== Faecalicatena sp. DSM22707 proteome during growth on sulfoquinovose compared with glucose (1 to 134 of 268) ==

Sulfoquinovose (6-deoxy-6-sulfoglucose) is the sulfonated sugar headgroup of plant sulfolipids, and it is one of the most abundant organic sulfur compounds in nature. Faecalicatena sp. DSM22707, a strictly anaerobic Lachnospiraceae bacterium, ferments it and excretes mainly the C2-sulfonate isethionate. Pure cultures were grown on either sulfoquinovose or glucose, each with a little yeast extract, and harvested at the end of exponential growth for label-free whole-cell proteomics. The study proposes a bifurcated pathway in which a sulfofructose transketolase route yields C2-sulfonates and a transaldolase route yields C3-sulfonates.

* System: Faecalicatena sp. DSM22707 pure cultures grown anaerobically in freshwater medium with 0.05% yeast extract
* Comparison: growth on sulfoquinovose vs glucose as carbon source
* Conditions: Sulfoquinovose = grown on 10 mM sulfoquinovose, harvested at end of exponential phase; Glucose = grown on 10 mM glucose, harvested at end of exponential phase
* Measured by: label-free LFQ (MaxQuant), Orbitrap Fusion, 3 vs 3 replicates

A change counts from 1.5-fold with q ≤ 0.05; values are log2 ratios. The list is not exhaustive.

Of 1246 proteins compared, 122 were higher and 146 lower in “Sulfoquinovose” than in “Glucose”.

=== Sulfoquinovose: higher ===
Transketolase (SAMN05216529_12914): +12.6, 3/3 agree; L-fucose isomerase (SAMN05216529_1299): +12.5, 3/3 agree; Predicted dehydrogenase (SAMN05216529_1022): +12.2, 3/3 agree; Transketolase subunit A (SAMN05216529_12913): +11.1, 3/3 agree; Alcohol dehydrogenase (SAMN05216529_12912): +10.7, 3/3 agree; phosphoenolpyruvate--glycerone phosphotransferase (SAMN05216529_12911): +9.0, 3/3 agree; Carbohydrate ABC transporter substrate-binding protein, CUT1 family (SAMN05216529_12921): +7.2, 3/3 agree; Glycerol dehydrogenase (SAMN05216529_12910): +7.0, 3/3 agree; ABC-type nitrate/sulfonate/bicarbonate transport system, permease component (SAMN05216529_103357): +4.8, 3/3 agree; Glutamate 5-kinase (proB): +3.3, 3/3 agree; DUF4867 domain-containing protein (SAMN05216529_12920): +3.2, 3/3 agree; N-acetylmuramoyl-L-alanine amidase (SAMN05216529_11822): +3.2, 3/3 agree; Uncharacterized protein (SAMN05216529_11934): +3.0, 3/3 agree.
Sugar kinase of the NBD/HSP70 family, may contain an N-terminal HTH domain (SAMN05216529_12919): +3.0, 3/3 agree; NitT/TauT family transport system substrate-binding protein (SAMN05216529_11644): +2.9, 3/3 agree; Carbohydrate ABC transporter ATP-binding protein, CUT1 family (SAMN05216529_11932): +2.8, 3/3 agree; Shikimate dehydrogenase (NADP(+)) (aroE): +2.5, 3/3 agree; 3-deoxy-D-arabinoheptulosonate-7-phosphate synthase (SAMN05216529_12820): +2.5, 3/3 agree; PTS HPr component phosphorylation site (SAMN05216529_10412): +2.4, 3/3 agree; Uncharacterized protein (SAMN05216529_103339): +2.3, 3/3 agree; 3-dehydroquinate synthase (aroB): +2.3, 3/3 agree; ATP synthase subunit b (atpF): +2.3, 3/3 agree; ATP synthase subunit alpha (atpA_1): +2.2, 3/3 agree; Ca2+-transporting ATPase (SAMN05216529_101416): +2.2, 3/3 agree; Aldehyde-alcohol dehydrogenase (SAMN05216529_107164): +2.2, 3/3 agree; ATP synthase subunit beta (atpD): +2.1, 3/3 agree.
N-acetylmuramoyl-L-alanine amidase (SAMN05216529_10816): +2.0, 3/3 agree; Carbohydrate diacid regulator (SAMN05216529_11933): +1.8, 3/3 agree; Rubrerythrin (SAMN05216529_107224): +1.8, 3/3 agree; Peptidoglycan binding domain-containing protein (SAMN05216529_12829): +1.7, 3/3 agree; PTS system, trehalose-specific IIC component (SAMN05216529_103303): +1.7, 3/3 agree; ATP synthase gamma chain (atpG): +1.6, 3/3 agree; Putative DeoR family transcriptional regulator, stage III sporulation protein D (SAMN05216529_10414): +1.6, 3/3 agree; Peptidoglycan-N-acetylmuramic acid deacetylase (SAMN05216529_12816): +1.6, 3/3 agree; HDIG domain-containing protein (SAMN05216529_11015): +1.5, 3/3 agree; Methylenetetrahydrofolate reductase (SAMN05216529_101402): +1.5, 3/3 agree; ATP synthase epsilon chain (atpC): +1.5, 3/3 agree; Small, acid-soluble spore protein, alpha/beta type (SAMN05216529_101464): +1.5, 3/3 agree; serine-type D-Ala-D-Ala carboxypeptidase (SAMN05216529_101429): +1.4, 3/3 agree.
McHr (ERS852491_00510): +1.4, 3/3 agree; Glycerol kinase (glpK): +1.3, 3/3 agree; Small ribosomal subunit protein uS17 (rpsQ): +1.3, 3/3 agree; Peptidyl-prolyl cis-trans isomerase (SAMN05216529_11930): +1.3, 3/3 agree; DNA-binding transcriptional regulator, AcrR family (SAMN05216529_107125): +1.3, 3/3 agree; Sugar kinase of the NBD/HSP70 family, may contain an N-terminal HTH domain (SAMN05216529_108155): +1.3, 3/3 agree; Aminotransferase (SAMN05216529_10137): +1.3, 3/3 agree; Alpha,alpha-phosphotrehalase (SAMN05216529_103302): +1.2, 3/3 agree; Nitrogen fixation protein NifU (SAMN05216529_10143): +1.1, 3/3 agree; Phosphoglycerol transferase MdoB (SAMN05216529_106188): +1.1, 3/3 agree; Glycerol-3-phosphate dehydrogenase (SAMN05216529_107213): +1.1, 3/3 agree; Cysteine desulfurase IscS (iscS): +1.1, 3/3 agree; NADH-FMN oxidoreductase RutF, flavin reductase (DIM6/NTAB) family (SAMN05216529_11921): +1.0, 2/2 agree.
Thioredoxin reductase (SAMN05216529_107214): +1.0, 3/3 agree; ABC-type quaternary amine transporter (SAMN05216529_10496): +1.0, 3/3 agree; Uncharacterized conserved protein, contains tandem ACT domains (SAMN05216529_103191): +1.0, 3/3 agree; Isopropylmalate/homocitrate/citramalate synthases (SAMN05216529_101590): +0.9, 3/3 agree; Putative hydrolase (SAMN05216529_11457): +0.9, 3/3 agree; Uncharacterized conserved protein YqgV, UPF0045/DUF77 family (SAMN05216529_103358): +0.9, 3/3 agree; histidine kinase (SAMN05216529_10832): +0.9, 3/3 agree; Coat F domain-containing protein (SAMN05216529_103283): +0.9, 3/3 agree; Predicted oxidoreductase (SAMN05216529_109130): +0.9, 3/3 agree.

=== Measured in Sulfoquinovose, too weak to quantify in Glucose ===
YicC-like family, N-terminal region (yicC): 3/3 replicates; Transaldolase (SAMN05216529_12916): 3/3 replicates; Carbohydrate ABC transporter membrane protein 2, CUT1 family (SAMN05216529_12923): 3/3 replicates; DUF6128 domain-containing protein (ERS852491_00989): 3/3 replicates; Uncharacterized GTP-binding protein YjiA (yjiA_1): 3/3 replicates; CDP-glucose 4,6-dehydratase (SAMN05216529_101353): 3/3 replicates; Dipicolinate synthase subunit B (SAMN05216529_10988): 3/3 replicates.

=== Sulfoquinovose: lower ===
Probable ABC transporter-binding protein DR_1438 (ERS852491_01429): -6.4, 3/3 agree; Monosaccharide ABC transporter ATP-binding protein, CUT2 family (SAMN05216529_106159): -5.6, 3/3 agree; Monosaccharide ABC transporter substrate-binding protein, CUT2 family (SAMN05216529_106161): -4.6, 3/3 agree; Benzoyl-CoA reductase/2-hydroxyglutaryl-CoA dehydratase subunit, BcrC/BadD/HgdB (SAMN05216529_102299): -3.5, 3/3 agree; Carbohydrate ABC transporter substrate-binding protein, CUT1 family (SAMN05216529_104168): -3.1, 3/3 agree; Putative ABC transport system ATP-binding protein (SAMN05216529_103361): -2.8, 3/3 agree; Glycerate kinase (SAMN05216529_1144): -2.7, 3/3 agree; ABC-type sugar transport system, substrate-binding protein, contains N-terminal xre family HTH domain (SAMN05216529_10360): -2.6, 3/3 agree; L-fucose isomerase (fucI): -2.6, 3/3 agree; Sugar phosphate isomerase/epimerase (SAMN05216529_104137): -2.5, 3/3 agree; Nickel-dependent lactate racemase (SAMN05216529_1145): -2.5, 3/3 agree.
Glutathione-binding protein GsiB (SAMN05216529_11472): -2.5, 3/3 agree; Uncharacterized protein (SAMN05216529_104226): -2.4, 3/3 agree; Arabinosaccharide transport system substrate-binding protein (SAMN05216529_10666): -2.4, 3/3 agree; Ribose transport system substrate-binding protein (SAMN05216529_103114): -2.4, 3/3 agree; Tartronate semialdehyde reductase (SAMN05216529_102410): -2.3, 3/3 agree; D-galactose/methyl-galactoside binding periplasmic protein MglB (SAMN05216529_102453): -2.3, 3/3 agree; 2-desacetyl-2-hydroxyethyl bacteriochlorophyllide A dehydrogenase (SAMN05216529_104163): -2.2, 3/3 agree; Amino acid ABC transporter ATP-binding protein, PAAT family (SAMN05216529_10312): -2.1, 3/3 agree; Inositol transport system substrate-binding protein (SAMN05216529_104234): -2.0, 3/3 agree; Rhamnulokinase/L-fuculokinase (SAMN05216529_106169): -1.9, 3/3 agree; Amino acid ABC transporter substrate-binding protein, PAAT family (SAMN05216529_10315): -1.9, 3/3 agree.
Vegetative protein 19 (fusA_2): -1.8, 3/3 agree; Monosaccharide ABC transporter substrate-binding protein, CUT2 family (SAMN05216529_10992): -1.8, 3/3 agree; Probable transaldolase (tal): -1.8, 3/3 agree; Dihydroxyacetone kinase DhaK subunit (SAMN05216529_104162): -1.8, 3/3 agree; NADPH-dependent glutamate synthase beta chain (SAMN05216529_111127): -1.8, 3/3 agree; Ribose transport system substrate-binding protein (SAMN05216529_10618): -1.8, 3/3 agree; Glycerol dehydrogenase (SAMN05216529_104136): -1.7, 3/3 agree; Alcohol dehydrogenase YqhD, Fe-dependent ADH family (SAMN05216529_102267): -1.7, 3/3 agree; Monosaccharide ABC transporter substrate-binding protein, CUT2 family (SAMN05216529_110110): -1.7, 3/3 agree; non-reducing end alpha-L-arabinofuranosidase (SAMN05216529_10670): -1.6, 2/2 agree; tRNA modification GTPase MnmE (mnmE_2): -1.6, 3/3 agree.
Monosaccharide ABC transporter substrate-binding protein, CUT2 family (SAMN05216529_11081): -1.5, 3/3 agree; Monosaccharide ABC transporter substrate-binding protein, CUT2 family (SAMN05216529_110102): -1.5, 3/3 agree; SMI1 / KNR4 family (SUKH-1) (SAMN05216529_11391): -1.5, 3/3 agree; Pyrophosphate--fructose 6-phosphate 1-phosphotransferase (pfp): -1.5, 3/3 agree; Phosphate propanoyltransferase (SAMN05216529_106125): -1.5, 3/3 agree; Translation elongation factor 2 (EF-2/EF-G) (SAMN05216529_103301): -1.4, 3/3 agree; D-lyxose ketol-isomerase (SAMN05216529_10636): -1.4, 3/3 agree; Myo-inositol 2-dehydrogenase / D-chiro-inositol 1-dehydrogenase (SAMN05216529_103111): -1.4, 3/3 agree; Putative septation protein SpoVG (spoVG): -1.4, 3/3 agree; [FeFe] hydrogenase H-cluster maturation GTPase HydF (SAMN05216529_11955): -1.3, 3/3 agree; NAD(P)-dependent iron-only hydrogenase iron-sulfur protein (SAMN05216529_101362): -1.3, 3/3 agree.
Monosaccharide ABC transporter substrate-binding protein, CUT2 family (SAMN05216529_106146): -1.3, 3/3 agree; NAD(P)-dependent iron-only hydrogenase diaphorase component flavoprotein (SAMN05216529_101363): -1.3, 3/3 agree; Cellooligosaccharide-binding protein (SAMN05216529_1228): -1.2, 3/3 agree; Monosaccharide ABC transporter substrate-binding protein, CUT2 family (SAMN05216529_104153): -1.2, 3/3 agree; Fructose-bisphosphate aldolase, class II (SAMN05216529_10635): -1.2, 3/3 agree; DUF5105 domain-containing protein (SAMN05216529_1232): -1.2, 3/3 agree; NAD(P)-dependent iron-only hydrogenase diaphorase component iron-sulfur protein (SAMN05216529_101360): -1.2, 3/3 agree; DUF1490 domain-containing protein (SAMN05216529_11629): -1.2, 3/3 agree; Threonine dehydrogenase (SAMN05216529_106120): -1.2, 3/3 agree; Heavy-metal-associated domain-containing protein (SAMN05216529_102127): -1.1, 3/3 agree; Alanine or glycine:cation symporter, AGCS family (SAMN05216529_102197): -1.1, 3/3 agree.
Biotin synthase (SAMN05216529_11953): -1.1, 3/3 agree; 5-dehydro-2-deoxygluconokinase (SAMN05216529_105207): -1.1, 3/3 agree; Glucose-1-phosphate adenylyltransferase (glgC): -1.1, 3/3 agree; Nucleoside-binding protein (SAMN05216529_106198): -1.1, 3/3 agree; Iron-only hydrogenase maturation protein HydG (SAMN05216529_11954): -1.1, 3/3 agree; Branched-chain amino acid transport system substrate-binding protein (SAMN05216529_10469): -1.1, 3/3 agree; Malonate-semialdehyde dehydrogenase (Acetylating) / methylmalonate-semialdehyde dehydrogenase (SAMN05216529_105227): -1.1, 3/3 agree.

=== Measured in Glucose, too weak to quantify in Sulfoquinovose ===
Monosaccharide ABC transporter membrane protein, CUT2 family (SAMN05216529_106160): 3/3 replicates; C_GCAxxG_C_C family probable redox protein (SAMN05216529_11812): 3/3 replicates; Monosaccharide ABC transporter substrate-binding protein, CUT2 family (SAMN05216529_11074): 3/3 replicates; ADP-dependent glucokinase (ERS852491_01425): 3/3 replicates.

Most of the strongest sulfoquinovose-induced proteins come from one contiguous gene cluster. It encodes a transketolase pair, an alcohol dehydrogenase, a glycerol dehydrogenase, a phosphotransferase-type kinase, a transaldolase and a carbohydrate ABC transporter. An L-fucose isomerase homolog and a predicted dehydrogenase are also strongly induced. This is consistent with isomerisation of sulfoquinovose followed by both transketolase and transaldolase cleavage. Many of these proteins are near or below detection in glucose-grown cells, so their fold changes are very large and imprecise, while monosaccharide ABC transporters and an ADP-dependent glucokinase are favoured on glucose.